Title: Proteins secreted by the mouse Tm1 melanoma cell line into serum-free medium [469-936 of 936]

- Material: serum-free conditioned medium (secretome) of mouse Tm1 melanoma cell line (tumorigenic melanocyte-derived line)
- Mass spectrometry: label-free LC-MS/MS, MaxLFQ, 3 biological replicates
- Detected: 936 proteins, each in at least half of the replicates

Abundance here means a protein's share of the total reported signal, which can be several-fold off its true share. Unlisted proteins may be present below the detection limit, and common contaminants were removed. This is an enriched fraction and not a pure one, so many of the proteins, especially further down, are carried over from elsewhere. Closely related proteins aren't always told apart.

rank	gene	description	amount (ppm)	found in
469	Psmd5	26S proteasome non-ATPase regulatory subunit 5	200	3/3
470	Stmn1	Stathmin	200	2/3
471	Hprt1	Hypoxanthine-guanine phosphoribosyltransferase	190	3/3
472	Eif3e	Eukaryotic translation initiation factor 3 subunit E	190	2/3
473	Srm	Spermidine synthase	190	3/3
474	Snx1	Sorting nexin-1	190	3/3
475	Ezr	Ezrin	190	3/3
476	Xpo1	Exportin-1	190	3/3
477	Tuba1a/Tuba3a	Tubulin alpha-1A chain	190	3/3
478	Crk	Adapter molecule crk	190	3/3
479	Rpl27	Large ribosomal subunit protein eL27	190	3/3
480	Capg	Macrophage-capping protein	190	3/3
481	Psmc4	26S proteasome regulatory subunit 6B	190	3/3
482	Eif5	Eukaryotic translation initiation factor 5	190	3/3
483	Yars1	Tyrosine--tRNA ligase, cytoplasmic	190	3/3
484	Angptl2	Angiopoietin-related protein 2	180	2/3
485	Lasp1	LIM and SH3 domain protein 1	180	3/3
486	Eif1/Eif1b	Eukaryotic translation initiation factor 1	180	3/3
487	Galm	Galactose mutarotase	180	3/3
488	Zyx	Zyxin	180	3/3
489	Prep	Prolyl endopeptidase	180	3/3
490	Ddt	D-dopachrome decarboxylase	180	3/3
491	Ddx5	Probable ATP-dependent RNA helicase DDX5	180	3/3
492	Psmd7	26S proteasome non-ATPase regulatory subunit 7	180	3/3
493	Vps35	Vacuolar protein sorting-associated protein 35	180	3/3
494	Sugt1	Protein SGT1 homolog	180	3/3
495	Erp44	Endoplasmic reticulum resident protein 44	180	3/3
496	Gsto1	Glutathione S-transferase omega-1	180	3/3
497	Myg1	MYG1 exonuclease	180	3/3
498	Nherf1	Na(+)/H(+) exchange regulatory cofactor NHE-RF1	170	3/3
499	Sulf2	Extracellular sulfatase Sulf-2	170	3/3
500	Septin11	Septin-11	170	3/3
501	Dcps	m7GpppX diphosphatase	170	3/3
502	Cars1	Cysteine--tRNA ligase, cytoplasmic	170	3/3
503	Etf1	Eukaryotic peptide chain release factor subunit 1	170	3/3
504	Twf1	Twinfilin-1	170	3/3
505	Arpc5	Actin-related protein 2/3 complex subunit 5	170	2/3
506	Lrrc59	Leucine-rich repeat-containing protein 59	170	2/3
507	Ifnar2	Interferon alpha/beta receptor 2	170	3/3
508	Q91V76	Ester hydrolase C11orf54 homolog	170	3/3
509	Snrpb/Snrpn	Small nuclear ribonucleoprotein-associated protein B	170	3/3
510	Nap1l1	Nucleosome assembly protein 1-like 1	170	3/3
511	Kif5b	Kinesin-1 heavy chain	160	3/3
512	Psmd3	26S proteasome non-ATPase regulatory subunit 3	160	3/3
513	Prdx3	Thioredoxin-dependent peroxide reductase, mitochondrial	160	3/3
514	Hadh	Hydroxyacyl-coenzyme A dehydrogenase, mitochondrial	160	3/3
515	Rbmx/Rbmxl1	RNA-binding motif protein, X chromosome	160	3/3
516	Rab7a	Ras-related protein Rab-7a	160	3/3
517	Rpl21	Large ribosomal subunit protein eL21	160	2/3
518	Eif3i	Eukaryotic translation initiation factor 3 subunit I	160	3/3
519	Rplp1	Large ribosomal subunit protein P1	160	3/3
520	Arcn1	Coatomer subunit delta	160	3/3
521	Pfdn2	Prefoldin subunit 2	160	3/3
522	Actn1	Alpha-actinin-1	160	3/3
523	Apex1	DNA repair nuclease/redox regulator APEX1	150	3/3
524	Ube2i	SUMO-conjugating enzyme UBC9	150	3/3
525	Tcp1	T-complex protein 1 subunit alpha	150	3/3
526	Rps25	Small ribosomal subunit protein eS25	150	2/3
527	Dpp3	Dipeptidyl peptidase 3	150	2/3
528	Atp1a1	Sodium/potassium-transporting ATPase subunit alpha-1	150	2/3
529	Phpt1	14 kDa phosphohistidine phosphatase	150	3/3
530	Spr	Sepiapterin reductase	150	2/3
531	Tyr	Tyrosinase	150	2/3
532	Acot7	Cytosolic acyl coenzyme A thioester hydrolase	150	3/3
533	Renbp	N-acylglucosamine 2-epimerase	150	3/3
534	Eci1	Enoyl-CoA delta isomerase 1, mitochondrial	150	3/3
535	Erp29	Endoplasmic reticulum resident protein 29	150	3/3
536	Fus	RNA-binding protein FUS	150	3/3
537	Ptges3	Prostaglandin E synthase 3	150	3/3
538	Gmfb	Glia maturation factor beta	150	3/3
539	Eif3j1/Eif3j2	Eukaryotic translation initiation factor 3 subunit J-A	150	3/3
540	Rpl13	Large ribosomal subunit protein eL13	140	3/3
541	Ppt2	Lysosomal thioesterase PPT2	140	2/3
542	Sod2	Superoxide dismutase [Mn], mitochondrial	140	3/3
543	Slc3a2	Amino acid transporter heavy chain SLC3A2	140	3/3
544	Aars1	Alanine--tRNA ligase, cytoplasmic	140	3/3
545	G6pdx	Glucose-6-phosphate 1-dehydrogenase X	140	3/3
546	Fv4	Retrovirus-related Env polyprotein from Fv-4 locus	140	2/3
547	Usp14	Ubiquitin carboxyl-terminal hydrolase 14	140	3/3
548	Pgm2	Phosphopentomutase	140	3/3
549	Txndc17	Thioredoxin domain-containing protein 17	140	2/3
550	Rnh1	Ribonuclease inhibitor	140	3/3
551	Abracl	Costars family protein ABRACL	140	3/3
552	Lima1	LIM domain and actin-binding protein 1	140	3/3
553	Uchl3/Uchl4	Ubiquitin carboxyl-terminal hydrolase isozyme L3	140	3/3
554	Oaf	Out at first protein homolog	140	2/3
555	Copb1	Coatomer subunit beta	140	3/3
556	Ruvbl1	RuvB-like 1	130	3/3
557	Nasp	Nuclear autoantigenic sperm protein	130	3/3
558	Man2b2	Epididymis-specific alpha-mannosidase	130	3/3
559	Dld	Dihydrolipoyl dehydrogenase, mitochondrial	130	2/3
560	Gart	Trifunctional purine biosynthetic protein adenosine-3	130	3/3
561	Galk1	Galactokinase	130	2/3
562	Aldh1l1	Cytosolic 10-formyltetrahydrofolate dehydrogenase	130	2/3
563	Nmt1	Glycylpeptide N-tetradecanoyltransferase 1	130	3/3
564	Rps20	Small ribosomal subunit protein uS10	130	2/3
565	Dpp7	Dipeptidyl peptidase 2	130	3/3
566	Eif5b	Eukaryotic translation initiation factor 5B	130	3/3
567	Ptpa	Serine/threonine-protein phosphatase 2A activator	130	3/3
568	Pcbp2/Pcbp3	Poly(rC)-binding protein 2	130	3/3
569	Ilf2	Interleukin enhancer-binding factor 2	130	3/3
570	Snrpd2	Small nuclear ribonucleoprotein Sm D2	130	3/3
571	Aga	N(4)-(beta-N-acetylglucosaminyl)-L-asparaginase	130	3/3
572	Gfap	Glial fibrillary acidic protein	130	2/3
573	Lamp1	Lysosome-associated membrane glycoprotein 1	130	2/3
574	Psmb3	Proteasome subunit beta type-3	130	2/3
575	Ero1a	ERO1-like protein alpha	130	3/3
576	Gyg1	Glycogenin-1	130	2/3
577	Actr1b	Beta-centractin	130	3/3
578	Anp32b	Acidic leucine-rich nuclear phosphoprotein 32 family member B	130	3/3
579	Rps18	Small ribosomal subunit protein uS13	130	3/3
580	Atp6v1g1	V-type proton ATPase subunit G 1	120	3/3
581	Flnb	Filamin-B	120	3/3
582	Rpl27a	Large ribosomal subunit protein uL15	120	3/3
583	Psmc5	26S proteasome regulatory subunit 8	120	2/3
584	Pafah1b2	Platelet-activating factor acetylhydrolase IB subunit alpha2	120	3/3
585	Crmp1	Dihydropyrimidinase-related protein 1	120	2/3
586	Rps21	Small ribosomal subunit protein eS21	120	3/3
587	Igsf8	Immunoglobulin superfamily member 8	120	3/3
588	Qdpr	Dihydropteridine reductase	120	2/3
589	Acat1	Acetyl-CoA acetyltransferase, mitochondrial	120	3/3
590	Pcna	Proliferating cell nuclear antigen	120	3/3
591	Creg1	Protein CREG1	120	3/3
592	Gba1	Lysosomal acid glucosylceramidase	120	3/3
593	Fah	Fumarylacetoacetase	120	2/3
594	Acot1	Acyl-coenzyme A thioesterase 1	120	3/3
595	Pfdn6	Prefoldin subunit 6	120	3/3
596	Cops2	COP9 signalosome complex subunit 2	120	3/3
597	Nap1l4	Nucleosome assembly protein 1-like 4	120	3/3
598	Cttn	Src substrate cortactin	120	3/3
599	Cdv3	Protein CDV3	120	3/3
600	Capza1	F-actin-capping protein subunit alpha-1	110	3/3
601	Trnt1	CCA tRNA nucleotidyltransferase 1, mitochondrial	110	3/3
602	Adh7	All-trans-retinol dehydrogenase [NAD(+)] ADH7	110	3/3
603	Ap1b1	AP-1 complex subunit beta-1	110	3/3
604	Dynlrb1	Dynein light chain roadblock-type 1	110	2/3
605	Serpinb6	Serpin B6	110	3/3
606	Psmc6	26S proteasome regulatory subunit 10B	110	3/3
607	Ndrg1	Protein NDRG1	110	3/3
608	Tbca	Tubulin-specific chaperone A	110	3/3
609	Vbp1	Prefoldin subunit 3	110	3/3
610	Mylk	Myosin light chain kinase, smooth muscle	110	3/3
611	Pepd	Xaa-Pro dipeptidase	110	3/3
612	Acp1	Low molecular weight phosphotyrosine protein phosphatase	110	2/3
613	Nudt5	ADP-sugar pyrophosphatase	110	3/3
614	Eif4g1	Eukaryotic translation initiation factor 4 gamma 1	110	3/3
615	Hibadh	3-hydroxyisobutyrate dehydrogenase, mitochondrial	110	3/3
616	Rcc2	Protein RCC2	110	3/3
617	Dpysl3	Dihydropyrimidinase-related protein 3	110	2/3
618	Pitpna	Phosphatidylinositol transfer protein alpha isoform	110	3/3
619	Pafah1b1	Platelet-activating factor acetylhydrolase IB subunit beta	110	3/3
620	Eif3l	Eukaryotic translation initiation factor 3 subunit L	110	3/3
621	St3gal6	Type 2 lactosamine alpha-2,3-sialyltransferase	110	3/3
622	Rpl23a	Large ribosomal subunit protein uL23	110	2/3
623	Pygb	Glycogen phosphorylase, brain form	110	3/3
624	Acyp1	Acylphosphatase-1	100	3/3
625	Dnph1	5-hydroxymethyl-dUMP N-hydrolase	100	2/3
626	Elob	Elongin-B	100	2/3
627	Copb2	Coatomer subunit beta'	100	3/3
628	Rpl18a	Large ribosomal subunit protein eL20	100	2/3
629	Sae1	SUMO-activating enzyme subunit 1	100	2/3
630	Rpl3	Large ribosomal subunit protein uL3	100	2/3
631	Grb2	Growth factor receptor-bound protein 2	100	3/3
632	Rpl15	Large ribosomal subunit protein eL15	100	2/3
633	Elavl1	ELAV-like protein 1	100	2/3
634	Eif3d	Eukaryotic translation initiation factor 3 subunit D	100	3/3
635	Uso1	General vesicular transport factor p115	100	3/3
636	Mydgf	Myeloid-derived growth factor	100	3/3
637	Ide	Insulin-degrading enzyme	100	3/3
638	Selenbp1/Selenbp2	Methanethiol oxidase	100	3/3
639	Prkar1a	cAMP-dependent protein kinase type I-alpha regulatory subunit	100	3/3
640	Snrnp70	U1 small nuclear ribonucleoprotein 70 kDa	100	3/3
641	Creb5	Cyclic AMP-responsive element-binding protein 5	99	2/3
642	Psmc3	26S proteasome regulatory subunit 6A	99	3/3
643	Qars1	Glutamine--tRNA ligase	99	3/3
644	Snrpd1	Small nuclear ribonucleoprotein Sm D1	98	3/3
645	Dctn1	Dynactin subunit 1	98	3/3
646	Sort1	Sortilin	97	2/3
647	Eloc	Elongin-C	96	3/3
648	Ephx1	Epoxide hydrolase 1	96	2/3
649	Rps24	Small ribosomal subunit protein eS24	96	3/3
650	Psmd9	26S proteasome non-ATPase regulatory subunit 9	95	3/3
651	Smpdl3a	Cyclic GMP-AMP phosphodiesterase SMPDL3A	95	2/3
652	Naxe	NAD(P)H-hydrate epimerase	95	2/3
653	Asah1	Acid ceramidase	94	3/3
654	Psmd13	26S proteasome non-ATPase regulatory subunit 13	94	3/3
655	Ppp1ca	Serine/threonine-protein phosphatase PP1-alpha catalytic subunit	94	3/3
656	Glb1	Beta-galactosidase	93	3/3
657	Nedd4	E3 ubiquitin-protein ligase NEDD4	93	3/3
658	S100b	Protein S100-B	93	3/3
659	Nono	Non-POU domain-containing octamer-binding protein	93	3/3
660	Atp6v1e1	V-type proton ATPase subunit E 1	92	3/3
661	Cops3	COP9 signalosome complex subunit 3	92	3/3
662	Ciapin1	Anamorsin	91	3/3
663	Gps1	COP9 signalosome complex subunit 1	91	3/3
664	Uchl1	Ubiquitin carboxyl-terminal hydrolase isozyme L1	91	2/3
665	Mat2a	S-adenosylmethionine synthase isoform type-2	89	3/3
666	Ppp5c	Serine/threonine-protein phosphatase 5	89	3/3
667	S100a11	Protein S100-A11	89	3/3
668	Babam2	BRISC and BRCA1-A complex member 2	89	3/3
669	Nenf	Neudesin	88	2/3
670	Ppp2ca/Ppp2cb	Serine/threonine-protein phosphatase 2A catalytic subunit alpha isoform	88	3/3
671	Hnrnph1/Hnrnph2	Heterogeneous nuclear ribonucleoprotein H	87	2/3
672	Psmd12	26S proteasome non-ATPase regulatory subunit 12	87	3/3
673	Rps14	Small ribosomal subunit protein uS11	87	2/3
674	B4gat1	Beta-1,4-glucuronyltransferase 1	86	2/3
675	Ipo9	Importin-9	86	3/3
676	Ostf1	Osteoclast-stimulating factor 1	86	3/3
677	Grhpr	Glyoxylate reductase/hydroxypyruvate reductase	85	2/3
678	Fam3c	Protein FAM3C	85	3/3
679	Aimp1	Aminoacyl tRNA synthase complex-interacting multifunctional protein 1	85	3/3
680	Nampt	Nicotinamide phosphoribosyltransferase	85	3/3
681	Snrpf	Small nuclear ribonucleoprotein F	85	3/3
682	Prdx5	Peroxiredoxin-5, mitochondrial	84	3/3
683	Sema3b	Semaphorin-3B	84	3/3
684	Txnl1	Thioredoxin-like protein 1	83	3/3
685	Lap3	Cytosol aminopeptidase	82	3/3
686	Ilf3	Interleukin enhancer-binding factor 3	81	2/3
687	Itgb1	Integrin beta-1	81	3/3
688	Caprin1	Caprin-1	81	3/3
689	Eif3g	Eukaryotic translation initiation factor 3 subunit G	80	3/3
690	Gnb1/Gnb4	Guanine nucleotide-binding protein G(I)/G(S)/G(T) subunit beta-1	80	2/3
691	Thop1	Thimet oligopeptidase	79	3/3
692	Ranbp3	Ran-binding protein 3	79	2/3
693	Man2a1	Alpha-mannosidase 2	79	3/3
694	Apeh	Acylamino-acid-releasing enzyme	78	3/3
695	Cyrib	CYFIP-related Rac1 interactor B	78	3/3
696	Scly	Selenocysteine lyase	78	3/3
697	Dip2b	Disco-interacting protein 2 homolog B	78	3/3
698	Uggt1	UDP-glucose:glycoprotein glucosyltransferase 1	77	3/3
699	Gfus	GDP-L-fucose synthase	77	3/3
700	Rps15	Small ribosomal subunit protein uS19	76	2/3
701	Hk1	Hexokinase-1	75	3/3
702	Sec23b	Protein transport protein Sec23B	74	3/3
703	Arhgap1	Rho GTPase-activating protein 1	74	3/3
704	Rac1/Rac3	Ras-related C3 botulinum toxin substrate 1	74	2/3
705	Gss	Glutathione synthetase	74	3/3
706	Naga	Alpha-N-acetylgalactosaminidase	73	3/3
707	Rps19	Small ribosomal subunit protein eS19	73	3/3
708	Rpl10/Rpl10l	Large ribosomal subunit protein uL16	73	2/3
709	Plpbp	Pyridoxal phosphate homeostasis protein	71	3/3
710	Dlst	Dihydrolipoyllysine-residue succinyltransferase component of 2-oxoglutarate dehydrogenase complex, mitochondrial	71	3/3
711	Gbe1	1,4-alpha-glucan-branching enzyme	71	2/3
712	Rps23	Small ribosomal subunit protein uS12	71	2/3
713	Cndp2	Cytosolic non-specific dipeptidase	70	2/3
714	H2-D1/H2-L/H2-Q10/…	H-2 class I histocompatibility antigen, alpha chain	70	2/3
715	Pfas	Phosphoribosylformylglycinamidine synthase	70	2/3
716	Nit2	Omega-amidase NIT2	69	3/3
717	Apip	Methylthioribulose-1-phosphate dehydratase	69	3/3
718	Nfu1	NFU1 iron-sulfur cluster scaffold homolog, mitochondrial	68	2/3
719	Tsn	Translin	66	3/3
720	Nt5c2	Cytosolic purine 5'-nucleotidase	66	3/3
721	Ssbp1	Single-stranded DNA-binding protein, mitochondrial	65	2/3
722	Ddx6	Probable ATP-dependent RNA helicase DDX6	65	3/3
723	Dync1li1	Cytoplasmic dynein 1 light intermediate chain 1	65	2/3
724	Tsg101	Tumor susceptibility gene 101 protein	65	2/3
725	Tpd52l2	Tumor protein D54	65	3/3
726	Robo1	Roundabout homolog 1	65	2/3
727	Sub1	Activated RNA polymerase II transcriptional coactivator p15	64	2/3
728	Tpp2	Tripeptidyl-peptidase 2	63	2/3
729	Rangap1	Ran GTPase-activating protein 1	63	3/3
730	Cnpy2	Protein canopy homolog 2	63	2/3
731	Ipo7	Importin-7	63	3/3
732	Manba	Beta-mannosidase	63	3/3
733	Dnpep	Aspartyl aminopeptidase	62	3/3
734	Rps27l/Rps27	Small ribosomal subunit protein eS27-like	62	2/3
735	Rida	2-iminobutanoate/2-iminopropanoate deaminase	62	3/3
736	Adam9	Disintegrin and metalloproteinase domain-containing protein 9	61	3/3
737	Cnn3	Calponin-3	61	3/3
738	Aifm1	Apoptosis-inducing factor 1, mitochondrial	61	3/3
739	Rsu1	Ras suppressor protein 1	60	3/3
740	Tfrc	Transferrin receptor protein 1	59	2/3
741	Gspt2/Gspt1	Eukaryotic peptide chain release factor GTP-binding subunit ERF3B	59	2/3
742	Vps26a	Vacuolar protein sorting-associated protein 26A	58	2/3
743	Lrrfip1	Leucine-rich repeat flightless-interacting protein 1	58	2/3
744	Iars1	Isoleucine--tRNA ligase, cytoplasmic	57	2/3
745	Esd	S-formylglutathione hydrolase	57	2/3
746	Ppp1r7	Protein phosphatase 1 regulatory subunit 7	57	3/3
747	Anp32e	Acidic leucine-rich nuclear phosphoprotein 32 family member E	56	2/3
748	Rrbp1	Ribosome-binding protein 1	56	3/3
749	Nop56	Nucleolar protein 56	56	2/3
750	Sqstm1	Sequestosome-1	56	2/3
751	Pfkl/Pfkp	ATP-dependent 6-phosphofructokinase, liver type	55	2/3
752	Plod2	Procollagen-lysine,2-oxoglutarate 5-dioxygenase 2	55	2/3
753	Tgm2	Protein-glutamine gamma-glutamyltransferase 2	55	2/3
754	Actr1a	Alpha-centractin	55	2/3
755	Pdap1	28 kDa heat- and acid-stable phosphoprotein	55	2/3
756	Snx5	Sorting nexin-5	54	2/3
757	Puf60	Poly(U)-binding-splicing factor PUF60	54	3/3
758	Iah1	Isoamyl acetate-hydrolyzing esterase 1 homolog	54	2/3
759	Psmc1	26S proteasome regulatory subunit 4	54	2/3
760	Psmd4	26S proteasome non-ATPase regulatory subunit 4	54	2/3
761	Map2k1	Dual specificity mitogen-activated protein kinase kinase 1	54	3/3
762	Bcat1	Branched-chain-amino-acid aminotransferase, cytosolic	54	2/3
763	Eif3m	Eukaryotic translation initiation factor 3 subunit M	53	3/3
764	Copg2/Copg1	Coatomer subunit gamma-2	53	3/3
765	Lama5	Laminin subunit alpha-5	53	2/3
766	Epdr1	Mammalian ependymin-related protein 1	52	2/3
767	Cops8	COP9 signalosome complex subunit 8	52	2/3
768	Minpp1	Multiple inositol polyphosphate phosphatase 1	52	3/3
769	Pea15	Astrocytic phosphoprotein PEA-15	51	3/3
770	Purb	Transcriptional regulator protein Pur-beta	51	3/3
771	Rpl32	Large ribosomal subunit protein eL32	51	3/3
772	Hnrnpm	Heterogeneous nuclear ribonucleoprotein M	51	2/3
773	Idi1	Isopentenyl-diphosphate Delta-isomerase 1	51	3/3
774	Sf3b1	Splicing factor 3B subunit 1	50	2/3
775	Efhd2	EF-hand domain-containing protein D2	50	3/3
776	Ap2a1	AP-2 complex subunit alpha-1	50	3/3
777	Eif3f	Eukaryotic translation initiation factor 3 subunit F	50	3/3
778	Atp6v1h	V-type proton ATPase subunit H	50	3/3
779	Coro7	Coronin-7	50	2/3
780	Tubb3	Tubulin beta-3 chain	50	2/3
781	Fuca1	Tissue alpha-L-fucosidase	49	3/3
782	Pcmt1	Protein-L-isoaspartate(D-aspartate) O-methyltransferase	48	3/3
783	Upf1	Regulator of nonsense transcripts 1	48	3/3
784	Psmd14	26S proteasome non-ATPase regulatory subunit 14	48	2/3
785	Btd	Biotinidase	48	3/3
786	Cryz	Quinone oxidoreductase	47	2/3
787	Nrdc	Nardilysin	47	2/3
788	Efemp2	EGF-containing fibulin-like extracellular matrix protein 2	46	3/3
789	Eftud2	116 kDa U5 small nuclear ribonucleoprotein component	46	3/3
790	Ctnnb1/Jup	Catenin beta-1	46	2/3
791	Vps29	Vacuolar protein sorting-associated protein 29	46	2/3
792	Adam10	Disintegrin and metalloproteinase domain-containing protein 10	46	2/3
793	Bola2	BolA-like protein 2	46	2/3
794	Pakap	PALM2-AKAP2 fusion protein	46	2/3
795	Fubp1	Far upstream element-binding protein 1	45	2/3
796	Map1lc3b/Map1lc3a	Microtubule-associated protein 1 light chain 3 beta	45	2/3
797	Eif4h	Eukaryotic translation initiation factor 4H	45	2/3
798	Naa15/Naa16	N-alpha-acetyltransferase 15, NatA auxiliary subunit	45	2/3
799	Lcp1	Plastin-2	45	2/3
800	Nit1	Deaminated glutathione amidase	43	2/3
801	Snx3	Sorting nexin-3	43	3/3
802	Pitrm1	Presequence protease, mitochondrial	43	2/3
803	Eml2	Echinoderm microtubule-associated protein-like 2	43	2/3
804	Prrc2c	Protein PRRC2C	43	3/3
805	Fkbp2	Peptidyl-prolyl cis-trans isomerase FKBP2	43	2/3
806	Ube2m	NEDD8-conjugating enzyme Ubc12	43	2/3
807	Atxn10	Ataxin-10	42	2/3
808	Sh3bgrl	Adapter Sh3bgrl	42	2/3
809	Glud1	Glutamate dehydrogenase 1, mitochondrial	42	2/3
810	Pak2/Pak3	Serine/threonine-protein kinase PAK 2	41	3/3
811	Lsm8	U6 snRNA-associated Sm-like protein LSm8	41	3/3
812	Ptprs	Receptor-type tyrosine-protein phosphatase S	41	3/3
813	Rnpep	Aminopeptidase B	41	2/3
814	Csnk2a1	Casein kinase II subunit alpha	40	2/3
815	Ktn1	Kinectin	40	2/3
816	C1qbp	Complement component 1 Q subcomponent-binding protein, mitochondrial	40	2/3
817	Afdn	Afadin	39	3/3
818	Farsb	Phenylalanine--tRNA ligase beta subunit	39	3/3
819	Adss2	Adenylosuccinate synthetase isozyme 2	39	2/3
820	Hpse	Heparanase	39	2/3
821	Lonp1	Lon protease homolog, mitochondrial	39	2/3
822	Arl3	ADP-ribosylation factor-like protein 3	39	3/3
823	Pbdc1	Protein PBDC1	39	2/3
824	Luc7l2/Luc7l	Putative RNA-binding protein Luc7-like 2	38	3/3
825	Dnm1l	Dynamin-1-like protein	38	2/3
826	Csf1	Macrophage colony-stimulating factor 1	38	2/3
827	Pdlim5	PDZ and LIM domain protein 5	38	2/3
828	Copz1	Coatomer subunit zeta-1	37	3/3
829	Aco1	Cytoplasmic aconitate hydratase	37	3/3
830	Hdhd2	Haloacid dehalogenase-like hydrolase domain-containing protein 2	37	2/3
831	Dhfr	Dihydrofolate reductase	37	2/3
832	Zpr1	Zinc finger protein ZPR1	37	3/3
833	RTRAF	RNA transcription, translation and transport factor protein	37	3/3
834	Nckap1	Nck-associated protein 1	36	2/3
835	Eif2a	Eukaryotic translation initiation factor 2A	35	3/3
836	Cops6	COP9 signalosome complex subunit 6	35	3/3
837	Ptpn11	Tyrosine-protein phosphatase non-receptor type 11	35	3/3
838	Tgfb1	Transforming growth factor beta-1 proprotein	35	2/3
839	Plbd2	Putative phospholipase B-like 2	35	3/3
840	Nans	N-acetylneuraminate-9-phosphate synthase	34	3/3
841	Cpne1	Copine-1	34	2/3
842	Tnpo1	Transportin-1	33	2/3
843	Mien1	Migration and invasion enhancer 1	33	2/3
844	Lxn	Latexin	33	2/3
845	Bag6	Large proline-rich protein BAG6	33	3/3
846	Tecpr1	Tectonin beta-propeller repeat-containing protein 1	33	3/3
847	Ncstn	Nicastrin	32	2/3
848	Myo5a	Unconventional myosin-Va	32	2/3
849	Pura	Transcriptional activator protein Pur-alpha	32	2/3
850	Ca14	Carbonic anhydrase 14	32	2/3
851	Hspa1a/Hspa1b	Heat shock 70 kDa protein 1A	32	2/3
852	Ppt1	Palmitoyl-protein thioesterase 1	32	2/3
853	Mvp	Major vault protein	32	3/3
854	Gsta3/Gsta1	Glutathione S-transferase A3	31	2/3
855	Snrpa1	U2 small nuclear ribonucleoprotein A'	31	2/3
856	Spart	Spartin	30	2/3
857	Raly	RNA-binding protein Raly	30	2/3
858	Cpsf6	Cleavage and polyadenylation specificity factor subunit 6	30	2/3
859	Napa	Alpha-soluble NSF attachment protein	30	2/3
860	Hibch	3-hydroxyisobutyryl-CoA hydrolase, mitochondrial	30	2/3
861	Bcl2l13	Bcl-2-like protein 13	29	3/3
862	Plaa	Phospholipase A-2-activating protein	29	2/3
863	Tbcd	Tubulin-specific chaperone D	28	3/3
864	B4galt1	Beta-1,4-galactosyltransferase 1	28	3/3
865	Dnaja1	DnaJ homolog subfamily A member 1	28	2/3
866	Tpr	Nucleoprotein TPR	28	2/3
867	Cmas	N-acylneuraminate cytidylyltransferase	28	2/3
868	Cuta	Protein CutA	27	2/3
869	Mcm6	DNA replication licensing factor MCM6	27	2/3
870	Banf1	Barrier-to-autointegration factor	26	2/3
871	Itm2b	Integral membrane protein 2B	25	3/3
872	Lgmn	Legumain	25	3/3
873	Casp3	Caspase-3	25	2/3
874	Hdac6	Protein deacetylase HDAC6	25	3/3
875	Capn2	Calpain-2 catalytic subunit	25	2/3
876	Eno3	Beta-enolase	25	2/3
877	Ybx3	Y-box-binding protein 3	25	2/3
878	Mybbp1a	Myb-binding protein 1A	25	2/3
879	Clu	Clusterin	24	2/3
880	Ext2	Exostosin-2	24	2/3
881	Hnrnpl	Heterogeneous nuclear ribonucleoprotein L	24	2/3
882	Cope	Coatomer subunit epsilon	24	2/3
883	Eif4e	Eukaryotic translation initiation factor 4E	23	2/3
884	Sema6d	Semaphorin-6D	23	2/3
885	Ddx17	Probable ATP-dependent RNA helicase DDX17	22	2/3
886	Drg1	Developmentally-regulated GTP-binding protein 1	22	3/3
887	Edil3	EGF-like repeat and discoidin I-like domain-containing protein 3	22	2/3
888	Sephs1	Selenide, water dikinase 1	21	3/3
889	Klc1	Kinesin light chain 1	21	2/3
890	Pcnp	PEST proteolytic signal-containing nuclear protein	21	2/3
891	Eea1	Early endosome antigen 1	20	2/3
892	Lsm2	U6 snRNA-associated Sm-like protein LSm2	20	3/3
893	Mogs	Mannosyl-oligosaccharide glucosidase	20	2/3
894	Cad	Multifunctional protein CAD	20	2/3
895	Txndc5	Thioredoxin domain-containing protein 5	20	3/3
896	Sdc4	Syndecan-4	20	2/3
897	Qsox2	Sulfhydryl oxidase 2	20	2/3
898	Cdc42	Cell division control protein 42 homolog	19	2/3
899	Dync1i2	Cytoplasmic dynein 1 intermediate chain 2	19	2/3
900	Psip1	PC4 and SFRS1-interacting protein	18	2/3
901	Aarsd1	Alanyl-tRNA editing protein Aarsd1	18	2/3
902	Lamb1	Laminin subunit beta-1	18	2/3
903	Eif6	Eukaryotic translation initiation factor 6	18	2/3
904	Chmp4b	Charged multivesicular body protein 4b	17	2/3
905	Lipa	Lysosomal acid lipase/cholesteryl ester hydrolase	17	2/3
906	Prmt5	Protein arginine N-methyltransferase 5	16	2/3
907	Isoc1	Isochorismatase domain-containing protein 1	16	2/3
908	Cd2ap	CD2-associated protein	16	2/3
909	Snrnp200	U5 small nuclear ribonucleoprotein 200 kDa helicase	15	2/3
910	Idh3a	Isocitrate dehydrogenase [NAD] subunit alpha, mitochondrial	15	2/3
911	Cyfip1	Cytoplasmic FMR1-interacting protein 1	15	2/3
912	Aacs	Acetoacetyl-CoA synthetase	15	2/3
913	Chpf	Chondroitin sulfate synthase 2	14	2/3
914	Ap1g1	AP-1 complex subunit gamma-1	14	2/3
915	Pgp	Glycerol-3-phosphate phosphatase	12	2/3
916	Usp9x	Ubiquitin carboxyl-terminal hydrolase 9X	12	2/3
917	Xrcc5	X-ray repair cross-complementing protein 5	12	3/3
918	Vwa5a	von Willebrand factor A domain-containing protein 5A	12	2/3
919	Kpna2	Importin subunit alpha-1	11	3/3
920	Ncald/Hpca	Neurocalcin-delta	11	2/3
921	Itgav	Integrin alpha-V	11	2/3
922	Arpc1a	Actin-related protein 2/3 complex subunit 1A	10	2/3
923	Nln	Neurolysin, mitochondrial	9.9	2/3
924	Tsnax	Translin-associated protein X	9.8	2/3
925	Nploc4	Nuclear protein localization protein 4 homolog	9.7	2/3
926	Ubr4	E3 ubiquitin-protein ligase UBR4	9.4	2/3
927	Smarcc1	SWI/SNF complex subunit SMARCC1	8.5	2/3
928	Abce1	ATP-binding cassette sub-family E member 1	8.2	2/3
929	Gpd1/Gpd1l	Glycerol-3-phosphate dehydrogenase [NAD(+)], cytoplasmic	7.4	2/3
930	Hsph1	Heat shock protein 105 kDa	7.3	2/3
931	Sorbs1	Sorbin and SH3 domain-containing protein 1	6.6	2/3
932	Mgll	Monoglyceride lipase	6.6	2/3
933	Eps15	Epidermal growth factor receptor substrate 15	6.3	3/3
934	Galns	N-acetylgalactosamine-6-sulfatase	4.9	2/3
935	Grcc10	Protein C10	4.7	2/3
936	Cul4b/Cul4a	Cullin-4B	4.4	2/3